LARS2, leucyl-tRNA synthetase 2, mitochondrial, Equus caballus [ENSECAP00000021951]

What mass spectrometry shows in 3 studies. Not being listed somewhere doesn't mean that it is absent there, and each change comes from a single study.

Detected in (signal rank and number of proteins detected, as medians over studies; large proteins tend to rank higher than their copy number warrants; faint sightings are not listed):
• left atrium; no. 1600 of 3100 (3 studies, 1300 to 2200)
• left ventricle; no. 1800 of 3600 (2 studies, 1400 to 2200)
• right atrium; no. 2000 of 3900 (2 studies, 1600 to 2400)
• right ventricle; no. 2300 of 4600 (1 study)